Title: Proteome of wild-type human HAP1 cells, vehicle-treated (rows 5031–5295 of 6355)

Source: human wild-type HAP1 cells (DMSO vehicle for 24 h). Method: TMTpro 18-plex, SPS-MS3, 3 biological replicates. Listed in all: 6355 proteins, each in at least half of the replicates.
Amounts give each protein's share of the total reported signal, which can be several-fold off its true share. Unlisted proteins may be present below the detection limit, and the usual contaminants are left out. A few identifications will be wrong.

Proton-coupled zinc antiporter SLC30A9, mitochondrial (SLC30A9) [Q6PML9]: 18 ppm; Rho GTPase-activating protein 18 (ARHGAP18) [Q8N392]: 18 ppm; FUN14 domain-containing protein 2 (FUNDC2) [Q9BWH2]: 18 ppm; EEF1A lysine methyltransferase 1 (EEF1AKMT1) [Q8WVE0]: 18 ppm; Torsin-3A (TOR3A) [Q9H497]: 18 ppm; Retinoic acid-induced protein 1 (RAI1) [Q7Z5J4]: 18 ppm; NADH-ubiquinone oxidoreductase chain 5 (MT-ND5) [P03915]: 18 ppm; Mothers against decapentaplegic homolog 2 (SMAD2) [Q15796]: 18 ppm; Nuclear receptor-binding protein 2 (NRBP2) [Q9NSY0]: 18 ppm.
E3 ubiquitin-protein ligase RNF123 (RNF123) [Q5XPI4]: 18 ppm; Mitotic deacetylase-associated SANT domain protein (MIDEAS) [Q6PJG2]: 18 ppm; Aftiphilin (AFTPH) [Q6ULP2]: 18 ppm; TOM1-like protein 1 (TOM1L1) [O75674]: 18 ppm; Protein SSXT (SS18) [Q15532]: 18 ppm; AP-1 complex subunit sigma-2 (AP1S2) [P56377]: 18 ppm; Transcription factor JunD (JUND) [P17535]: 18 ppm; Misshapen-like kinase 1 (MINK1) [Q8N4C8]: 18 ppm; Beta-1,4-galactosyltransferase 3 (B4GALT3) [O60512]: 18 ppm.
Helicase ARIP4 (RAD54L2) [Q9Y4B4]: 18 ppm; Meiotic nuclear division protein 1 homolog (MND1) [Q9BWT6]: 18 ppm; Progranulin (GRN) [P28799]: 18 ppm; Transcription factor YY2 (YY2) [O15391]: 18 ppm; Golgi pH regulator B (GPR89B/GPR89A) [P0CG08]: 18 ppm; TraB domain-containing protein (TRABD) [Q9H4I3]: 18 ppm; Transcription initiation factor IIA subunit 1 (GTF2A1) [P52655]: 18 ppm; Ras-related protein Ral-B (RALB) [P11234]: 18 ppm; Guanosine-3',5'-bis(diphosphate) 3'-pyrophosphohydrolase MESH1 (HDDC3) [Q8N4P3]: 18 ppm.
Ena/VASP-like protein (EVL) [Q9UI08]: 18 ppm; REST corepressor 2 (RCOR2) [Q8IZ40]: 18 ppm; Syntaxin-2 (STX2) [P32856]: 18 ppm; Ubiquitin/ISG15-conjugating enzyme E2 L6 (UBE2L6) [O14933]: 18 ppm; Selenoprotein K (SELENOK) [Q9Y6D0]: 18 ppm; Centromere protein U (CENPU) [Q71F23]: 18 ppm; UDP-N-acetylglucosamine transporter (SLC35A3) [Q9Y2D2]: 18 ppm; Coiled-coil domain-containing protein 32 (CCDC32) [Q9BV29]: 18 ppm; Phosphatidylinositol-3,5-bisphosphate 3-phosphatase MTMR6 (MTMR6) [Q9Y217]: 18 ppm.
Selenocysteine insertion sequence-binding protein 2 (SECISBP2) [Q96T21]: 18 ppm; Cerebellar degeneration-related protein 2 (CDR2) [Q01850]: 18 ppm; Myocardin-related transcription factor B (MRTFB) [Q9ULH7]: 18 ppm; Rab11 family-interacting protein 5 (RAB11FIP5) [Q9BXF6]: 18 ppm; Transcriptional adapter 3 (TADA3) [O75528]: 18 ppm; Pleckstrin homology domain-containing family O member 2 (PLEKHO2) [Q8TD55]: 18 ppm; 1-acyl-sn-glycerol-3-phosphate acyltransferase alpha (AGPAT1) [Q99943]: 18 ppm; Trafficking protein particle complex subunit 9 (TRAPPC9) [Q96Q05]: 18 ppm; Testis-expressed protein 30 (TEX30) [Q5JUR7]: 18 ppm.
Sorting nexin-15 (SNX15) [Q9NRS6]: 17 ppm; Leucine-rich repeat-containing protein 14 (LRRC14) [Q15048]: 17 ppm; Protein dpy-30 homolog (DPY30) [Q9C005]: 17 ppm; NADH dehydrogenase [ubiquinone] 1 alpha subcomplex subunit 3 (NDUFA3) [O95167]: 17 ppm; Volume-regulated anion channel subunit LRRC8C (LRRC8C) [Q8TDW0]: 17 ppm; WD and tetratricopeptide repeats protein 1 (WDTC1) [Q8N5D0]: 17 ppm; Single-pass membrane and coiled-coil domain-containing protein 4 (SMCO4) [Q9NRQ5]: 17 ppm; Partitioning defective 6 homolog beta (PARD6B) [Q9BYG5]: 17 ppm; tRNA (adenine(58)-N(1))-methyltransferase catalytic subunit TRMT61A (TRMT61A) [Q96FX7]: 17 ppm.
Protein lin-54 homolog (LIN54) [Q6MZP7]: 17 ppm; RAC-gamma serine/threonine-protein kinase (AKT3) [Q9Y243]: 17 ppm; EARP and GARP complex-interacting protein 1 (EIPR1) [Q53HC9]: 17 ppm; Kelch repeat and BTB domain-containing protein 6 (KBTBD6) [Q86V97]: 17 ppm; EH domain-binding protein 1-like protein 1 (EHBP1L1) [Q8N3D4]: 17 ppm; Regulatory factor X-associated protein (RFXAP) [O00287]: 17 ppm; Golgi phosphoprotein 3-like (GOLPH3L) [Q9H4A5]: 17 ppm; FIGNL1-interacting regulator of recombination and mitosis (FIRRM) [Q9NSG2]: 17 ppm; Phosphoinositide 3-kinase adapter protein 1 (PIK3AP1) [Q6ZUJ8]: 17 ppm.
Rhomboid domain-containing protein 2 (RHBDD2) [Q6NTF9]: 17 ppm; Autophagy-related protein 101 (ATG101) [Q9BSB4]: 17 ppm; DNA excision repair protein ERCC-5 (ERCC5) [P28715]: 17 ppm; Synaptogyrin-2 (SYNGR2) [O43760]: 17 ppm; Receptor-interacting serine/threonine-protein kinase 2 (RIPK2) [O43353]: 17 ppm; Small ribosomal subunit protein mS33 (MRPS33) [Q9Y291]: 17 ppm; TERF1-interacting nuclear factor 2 (TINF2) [Q9BSI4]: 17 ppm; Migration and invasion enhancer 1 (MIEN1) [Q9BRT3]: 17 ppm; Casein kinase I isoform epsilon (CSNK1E) [P49674]: 17 ppm.
Optineurin (OPTN) [Q96CV9]: 17 ppm; Zinc finger CCHC domain-containing protein 7 (ZCCHC7) [Q8N3Z6]: 17 ppm; Armadillo-like helical domain-containing protein 3 (ARMH3) [Q5T2E6]: 17 ppm; Ribonuclease H1 (RNASEH1) [O60930]: 17 ppm; Transcription initiation factor TFIID subunit 1 (TAF1/TAF1L) [P21675]: 17 ppm; Protein spinster homolog 1 (SPNS1) [Q9H2V7]: 17 ppm; Heparanase (HPSE) [Q9Y251]: 17 ppm; Transcription factor E4F1 (E4F1) [Q66K89]: 17 ppm; Pseudouridylate synthase RPUSD4, mitochondrial (RPUSD4) [Q96CM3]: 17 ppm.
E3 ubiquitin-protein ligase CBL (CBL) [P22681]: 17 ppm; Golgi SNAP receptor complex member 2 (GOSR2) [O14653]: 17 ppm; Kinesin heavy chain isoform 5A (KIF5A) [Q12840]: 17 ppm; Serine/threonine-protein kinase ULK3 (ULK3) [Q6PHR2]: 17 ppm; NADH dehydrogenase [ubiquinone] flavoprotein 3, mitochondrial (NDUFV3) [P56181]: 17 ppm; G patch domain-containing protein 11 (GPATCH11) [Q8N954]: 17 ppm; DNA-directed RNA polymerases I, II, and III subunit RPABC2 (POLR2F) [P61218]: 17 ppm; Ketohexokinase (KHK) [P50053]: 17 ppm; Secernin-3 (SCRN3) [Q0VDG4]: 17 ppm.
Epidermal growth factor receptor kinase substrate 8 (EPS8) [Q12929]: 17 ppm; Polyamine-transporting ATPase 13A3 (ATP13A3) [Q9H7F0]: 17 ppm; UPF0729 protein C18orf32 (C18orf32) [Q8TCD1]: 17 ppm; Amine oxidase [flavin-containing] A (MAOA) [P21397]: 17 ppm; Protein S100-A11 (S100A11) [P31949]: 17 ppm; Vesicle transport through interaction with t-SNAREs homolog 1A (VTI1A) [Q96AJ9]: 17 ppm; Junctophilin-1 (JPH1) [Q9HDC5]: 17 ppm; Sodium-coupled neutral amino acid symporter 2 (SLC38A2) [Q96QD8]: 17 ppm; NTF2-related export protein 1 (NXT1) [Q9UKK6]: 17 ppm.
UPF0415 protein C7orf25 (C7orf25) [Q9BPX7]: 17 ppm; Guanine nucleotide-binding protein G(I)/G(S)/G(O) subunit gamma-5 (GNG5) [P63218]: 17 ppm; Protein FAM98C (FAM98C) [Q17RN3]: 17 ppm; Sorting nexin-30 (SNX30) [Q5VWJ9]: 17 ppm; PAX-interacting protein 1 (PAXIP1) [Q6ZW49]: 17 ppm; BTB/POZ domain-containing protein 1 (BTBD1) [Q9H0C5]: 17 ppm; Alpha/beta hydrolase domain-containing protein 17B (ABHD17B) [Q5VST6]: 17 ppm; Cilia- and flagella-associated protein 97 (CFAP97) [Q9P2B7]: 17 ppm; tRNA-specific adenosine deaminase 2 (ADAT2) [Q7Z6V5]: 17 ppm.
Carbonyl reductase [NADPH] 3 (CBR3) [O75828]: 17 ppm; Serine/threonine-protein kinase A-Raf (ARAF) [P10398]: 17 ppm; Neurogranin (NRGN) [Q92686]: 17 ppm; Mitogen-activated protein kinase kinase kinase 4 (MAP3K4) [Q9Y6R4]: 17 ppm; Endoplasmic reticulum-Golgi intermediate compartment protein 2 (ERGIC2) [Q96RQ1]: 17 ppm; G protein-coupled receptor kinase 6 (GRK6) [P43250]: 17 ppm; DDB1- and CUL4-associated factor 11 (DCAF11) [Q8TEB1]: 17 ppm; Putative ATP-dependent DNA helicase DDX12 (DDX12P/DDX11L8/DDX11) [Q92771]: 17 ppm; DnaJ homolog subfamily C member 16 (DNAJC16) [Q9Y2G8]: 17 ppm.
Anaphase-promoting complex subunit 10 (ANAPC10) [Q9UM13]: 17 ppm; 1-phosphatidylinositol 4,5-bisphosphate phosphodiesterase gamma-2 (PLCG2) [P16885]: 17 ppm; Serine/threonine-protein kinase tousled-like 1 (TLK1) [Q9UKI8]: 17 ppm; Zinc finger protein 444 (ZNF444) [Q8N0Y2]: 17 ppm; Peroxisomal membrane protein 2 (PXMP2) [Q9NR77]: 17 ppm; Zinc finger protein 30 (ZNF30/ZNF461/ZFP82/…) [P17039]: 17 ppm; Zinc finger C4H2 domain-containing protein (ZC4H2) [Q9NQZ6]: 17 ppm; High affinity copper uptake protein 1 (SLC31A1) [O15431]: 17 ppm; Cytochrome c oxidase assembly factor 6 homolog (COA6) [Q5JTJ3]: 17 ppm.
Acyl-CoA dehydrogenase family member 11 (ACAD11) [Q709F0]: 16 ppm; TNFAIP3-interacting protein 1 (TNIP1) [Q15025]: 16 ppm; Serine-protein kinase ATM (ATM) [Q13315]: 16 ppm; GDP-Man:Man(3)GlcNAc(2)-PP-Dol alpha-1,2-mannosyltransferase (ALG11) [Q2TAA5]: 16 ppm; Max-like protein X (MLX) [Q9UH92]: 16 ppm; CD99 antigen-like protein 2 (CD99L2) [Q8TCZ2]: 16 ppm; Box C/D snoRNA protein 1 (ZNHIT6) [Q9NWK9]: 16 ppm; Protein Jade-1 (JADE1) [Q6IE81]: 16 ppm; Tetratricopeptide repeat protein 39C (TTC39C) [Q8N584]: 16 ppm.
Pre-mRNA-splicing factor SYF2 (SYF2) [O95926]: 16 ppm; Caspase-7 (CASP7) [P55210]: 16 ppm; cAMP-dependent protein kinase type II-beta regulatory subunit (PRKAR2B) [P31323]: 16 ppm; Cullin-7 (CUL7) [Q14999]: 16 ppm; MIT domain-containing protein 1 (MITD1) [Q8WV92]: 16 ppm; Lysosomal phospholipase A and acyltransferase (PLA2G15) [Q8NCC3]: 16 ppm; Histone acetyltransferase KAT2A (KAT2A/KAT2B) [Q92830]: 16 ppm; Sorting nexin-33 (SNX33) [Q8WV41]: 16 ppm; Pleckstrin homology domain-containing family G member 3 (PLEKHG3) [A1L390]: 16 ppm.
Obscurin-like protein 1 (OBSL1) [O75147]: 16 ppm; GTP-binding protein 8 (GTPBP8) [Q8N3Z3]: 16 ppm; ER membrane protein complex subunit 5 (MMGT1) [Q8N4V1]: 16 ppm; HLA class I histocompatibility antigen, B alpha chain (HLA-B) [P01889]: 16 ppm; Cytochrome c oxidase assembly factor 1 homolog (COA1) [Q9GZY4]: 16 ppm; Receptor expression-enhancing protein 2 (REEP2) [Q9BRK0]: 16 ppm; Transcription initiation factor TFIID subunit 11 (TAF11) [Q15544]: 16 ppm; DNA-binding protein inhibitor ID-1 (ID1) [P41134]: 16 ppm; Protein kish-A (TMEM167A) [Q8TBQ9]: 16 ppm.
Mitochondrial import inner membrane translocase subunit Tim9 (TIMM9) [Q9Y5J7]: 16 ppm; EF-hand domain-containing protein D1 (EFHD1) [Q9BUP0]: 16 ppm; Polycomb group RING finger protein 6 (PCGF6) [Q9BYE7]: 16 ppm; Ribonucleoprotein PTB-binding 2 (RAVER2) [Q9HCJ3]: 16 ppm; CWF19-like protein 2 (CWF19L2) [Q2TBE0]: 16 ppm; H/ACA ribonucleoprotein complex subunit 3 (NOP10) [Q9NPE3]: 16 ppm; BAG family molecular chaperone regulator 1 (BAG1) [Q99933]: 16 ppm; Protein tyrosine phosphatase type IVA 2 (PTP4A2) [Q12974]: 16 ppm; Glycylpeptide N-tetradecanoyltransferase 2 (NMT2) [O60551]: 16 ppm.
m7GpppN-mRNA hydrolase (DCP2) [Q8IU60]: 16 ppm; Neuroepithelial cell-transforming gene 1 protein (NET1) [Q7Z628]: 16 ppm; WD repeat, SAM and U-box domain-containing protein 1 (WDSUB1) [Q8N9V3]: 16 ppm; Splicing factor ESS-2 homolog (ESS2) [Q96DF8]: 16 ppm; SOSS complex subunit C (INIP) [Q9NRY2]: 16 ppm; Chromodomain-helicase-DNA-binding protein 9 (CHD9) [Q3L8U1]: 16 ppm; Arfaptin-2 (ARFIP2) [P53365]: 16 ppm; COX assembly mitochondrial protein homolog (CMC1) [Q7Z7K0]: 16 ppm; Centromere protein L (CENPL) [Q8N0S6]: 16 ppm.
Propionyl-CoA carboxylase beta chain, mitochondrial (PCCB) [P05166]: 16 ppm; 12S rRNA N(4)-cytidine methyltransferase METTL15 (METTL15) [A6NJ78]: 16 ppm; Beta-galactoside alpha-2,6-sialyltransferase 1 (ST6GAL1) [P15907]: 16 ppm; Trinucleotide repeat-containing gene 18 protein (TNRC18) [O15417]: 16 ppm; Diphosphoinositol polyphosphate phosphohydrolase 1 (NUDT3) [O95989]: 16 ppm; U4/U6.U5 small nuclear ribonucleoprotein 27 kDa protein (SNRNP27) [Q8WVK2]: 16 ppm; Transcription factor COE3 (EBF3/EBF1/EBF4/…) [Q9H4W6]: 16 ppm; Histone-lysine N-methyltransferase 2D (KMT2D) [O14686]: 16 ppm; Echinoderm microtubule-associated protein-like 2 (EML2) [O95834]: 16 ppm.
Uncharacterized protein C1orf198 (C1orf198) [Q9H425]: 16 ppm; Ankyrin repeat domain-containing protein 50 (ANKRD50) [Q9ULJ7]: 16 ppm; Peroxynitrite isomerase THAP4 (THAP4) [Q8WY91]: 16 ppm; RNA exonuclease 1 homolog (REXO1) [Q8N1G1]: 16 ppm; Mitochondrial import receptor subunit TOM7 homolog (TOMM7) [Q9P0U1]: 16 ppm; N-acylneuraminate-9-phosphatase (NANP) [Q8TBE9]: 16 ppm; Matrix-remodeling-associated protein 7 (MXRA7) [P84157]: 16 ppm; Histone-lysine N-methyltransferase SUV39H2 (SUV39H2) [Q9H5I1]: 15 ppm; Glycoprotein endo-alpha-1,2-mannosidase (MANEA) [Q5SRI9]: 15 ppm.
Phosphatase and actin regulator 4 (PHACTR4) [Q8IZ21]: 15 ppm; GATA zinc finger domain-containing protein 1 (GATAD1) [Q8WUU5]: 15 ppm; LYR motif-containing protein 4 (LYRM4) [Q9HD34]: 15 ppm; Patatin-like phospholipase domain-containing protein 6 (PNPLA6) [Q8IY17]: 15 ppm; COUP transcription factor 2 (NR2F2/NR2F1) [P24468]: 15 ppm; Nuclear transcription factor Y subunit alpha (NFYA) [P23511]: 15 ppm; MRG/MORF4L-binding protein (MRGBP) [Q9NV56]: 15 ppm; E3 ubiquitin-protein ligase TRIM71 (TRIM71) [Q2Q1W2]: 15 ppm; Transforming growth factor-beta receptor-associated protein 1 (TGFBRAP1) [Q8WUH2]: 15 ppm.
Allograft inflammatory factor 1-like (AIF1L) [Q9BQI0]: 15 ppm; Prostaglandin reductase 3 (PTGR3) [Q8N4Q0]: 15 ppm; Mitochondrial fission factor (MFF) [Q9GZY8]: 15 ppm; ATP synthase subunit s, mitochondrial (DMAC2L) [Q99766]: 15 ppm; Mitochondrial transcription rescue factor 1 (MTRES1) [Q9P0P8]: 15 ppm; Large ribosomal subunit protein mL48 (MRPL48) [Q96GC5]: 15 ppm; Serine incorporator 1 (SERINC1) [Q9NRX5]: 15 ppm; DDB1- and CUL4-associated factor 8 (DCAF8) [Q5TAQ9]: 15 ppm; DNA-directed RNA polymerases I, II, and III subunit RPABC4 (POLR2K) [P53803]: 15 ppm.
Programmed cell death protein 7 (PDCD7) [Q8N8D1]: 15 ppm; BLOC-2 complex member HPS6 (HPS6) [Q86YV9]: 15 ppm; snRNA-activating protein complex subunit 4 (SNAPC4) [Q5SXM2]: 15 ppm; Leukocyte receptor cluster member 1 (LENG1) [Q96BZ8]: 15 ppm; Putative RNA polymerase II subunit B1 CTD phosphatase RPAP2 (RPAP2) [Q8IXW5]: 15 ppm; Intraflagellar transport protein 46 homolog (IFT46) [Q9NQC8]: 15 ppm; Transcription initiation factor TFIID subunit 9B (TAF9B) [Q9HBM6]: 15 ppm; Syndecan-1 (SDC1) [P18827]: 15 ppm; Galectin-3 (LGALS3) [P17931]: 15 ppm.
Myb-related protein B (MYBL2) [P10244]: 15 ppm; CD99 antigen (CD99) [P14209]: 15 ppm; Uncharacterized protein KIAA2013 (KIAA2013) [Q8IYS2]: 15 ppm; WD repeat-containing protein 7 (WDR7) [Q9Y4E6]: 15 ppm; COMM domain-containing protein 7 (COMMD7) [Q86VX2]: 15 ppm; Ceramide synthase 2 (CERS2) [Q96G23]: 15 ppm; Short coiled-coil protein (SCOC) [Q9UIL1]: 15 ppm; mRNA (2'-O-methyladenosine-N(6)-)-methyltransferase (PCIF1) [Q9H4Z3]: 15 ppm; Ankyrin repeat and SOCS box protein 3 (ASB3) [Q9Y575]: 15 ppm.
Vacuolar ATPase assembly protein VMA22 (VMA22) [Q96NT0]: 15 ppm; CKLF-like MARVEL transmembrane domain-containing protein 6 (CMTM6) [Q9NX76]: 15 ppm; Ubiquitin-conjugating enzyme E2 E3 (UBE2E3) [Q969T4]: 15 ppm; FRAS1-related extracellular matrix protein 2 (FREM2) [Q5SZK8]: 15 ppm; C4b-binding protein alpha chain (C4BPA) [P04003]: 15 ppm; Ras-related protein Rab-7L1 (RAB29) [O14966]: 15 ppm; Prenylated Rab acceptor protein 1 (RABAC1) [Q9UI14]: 15 ppm; Hypoxia-inducible factor 1-alpha inhibitor (HIF1AN) [Q9NWT6]: 15 ppm; Syntaxin-10 (STX10) [O60499]: 15 ppm.
Methenyltetrahydrofolate synthase domain-containing protein (MTHFSD) [Q2M296]: 15 ppm; Lysine-specific demethylase 5C (KDM5C) [P41229]: 15 ppm; rRNA N(6)-adenosine-methyltransferase ZCCHC4 (ZCCHC4) [Q9H5U6]: 15 ppm; Low density lipoprotein receptor adapter protein 1 (LDLRAP1) [Q5SW96]: 15 ppm; Kelch-like protein 18 (KLHL18) [O94889]: 15 ppm; MTOR-associated protein MEAK7 (MEAK7) [Q6P9B6]: 15 ppm; Lysosomal acid phosphatase (ACP2) [P11117]: 15 ppm; Peptidyl-prolyl cis-trans isomerase FKBP14 (FKBP14) [Q9NWM8]: 15 ppm; RCC1 domain-containing protein 1 (RCCD1) [A6NED2]: 15 ppm.
THAP domain-containing protein 11 (THAP11) [Q96EK4]: 15 ppm; Paraneoplastic antigen-like protein 8A (PNMA8A) [Q86V59]: 15 ppm; Coiled-coil domain-containing protein 93 (CCDC93) [Q567U6]: 15 ppm; RNA-binding protein 4 (RBM4) [Q9BWF3]: 15 ppm; Protein FAM210A (FAM210A) [Q96ND0]: 15 ppm; GDP-fucose protein O-fucosyltransferase 2 (POFUT2) [Q9Y2G5]: 15 ppm; Large neutral amino acids transporter small subunit 4 (SLC43A2) [Q8N370]: 15 ppm; Cytochrome c oxidase assembly protein COX18, mitochondrial (COX18) [Q8N8Q8]: 15 ppm; Sharpin (SHARPIN) [Q9H0F6]: 15 ppm.
Transmembrane protein 135 (TMEM135) [Q86UB9]: 15 ppm; Vacuolar protein sorting-associated protein 72 homolog (VPS72) [Q15906]: 15 ppm; E2F-associated phosphoprotein (EAPP) [Q56P03]: 15 ppm; Receptor-type tyrosine-protein phosphatase alpha (PTPRA) [P18433]: 15 ppm; Zinc finger FYVE domain-containing protein 16 (ZFYVE16) [Q7Z3T8]: 15 ppm; Presenilin-associated rhomboid-like protein, mitochondrial (PARL) [Q9H300]: 15 ppm; Protein AF-10 (MLLT10) [P55197]: 15 ppm; Small ribosomal subunit protein uS14m (MRPS14) [O60783]: 15 ppm; Zinc finger and BTB domain-containing protein 14 (ZBTB14) [O43829]: 15 ppm.
Transcription factor E2F4 (E2F4/E2F5) [Q16254]: 15 ppm; NAD-dependent protein deacetylase sirtuin-2 (SIRT2) [Q8IXJ6]: 15 ppm; Cytochrome c oxidase assembly protein COX11, mitochondrial (COX11) [Q9Y6N1]: 15 ppm; Centrosomal protein of 112 kDa (CEP112) [Q8N8E3]: 15 ppm.